# Poly(A) polymerase (pap-1) in Caenorhabditis elegans [Q9U2P3]

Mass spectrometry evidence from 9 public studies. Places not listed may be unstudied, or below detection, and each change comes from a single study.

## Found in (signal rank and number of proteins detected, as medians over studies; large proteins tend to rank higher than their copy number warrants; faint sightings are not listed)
- embryo [no. 1300 of 1900 (1 study)]
- whole organism [no. 2900 of 5300 (1 study)]
- whole animal [no. 3200 of 5500 (2 studies, 3000 to 3400)]
- young adult [no. 3700 of 5400 (1 study)]

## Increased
- whole L1 larvae of Caenorhabditis elegans (wild type N2) | UV-B (60 mJ/cm2, 6 h) vs mock treatment | 1.7× (n=5)
- whole L1 larvae of Caenorhabditis elegans lin-52(n771) mutants | UV-B (60 mJ/cm2, 6 h) vs mock treatment | 1.6× (n=5)
- insoluble protein aggregates from Caenorhabditis elegans | day 6 vs day 0, wild type | 1.9× (n=3)
- whole Caenorhabditis elegans worms | ufd-3 mutant vs wild type | 1.6× (n=3)
- whole adult Caenorhabditis elegans worms fed E. coli HT115 | adult day 12 vs adult day 2, both control RNAi | 1.8× (n=5)

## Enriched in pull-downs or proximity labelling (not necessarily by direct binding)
- antiserum co-immunoprecipitations from lysate of mixed-stage Caenorhabditis elegans worms | Hsp16.2 pull-down vs pre-immune serum control, at 20 °C | 2.8× (n=3)
- antiserum co-immunoprecipitations from lysate of mixed-stage Caenorhabditis elegans worms | Sip1 pull-down vs pre-immune serum control, at 37 °C | 6.3× (n=3)
- antiserum co-immunoprecipitations from lysate of mixed-stage Caenorhabditis elegans worms | Hsp16.2 pull-down vs pre-immune serum control, at 37 °C | 7.7× (n=3)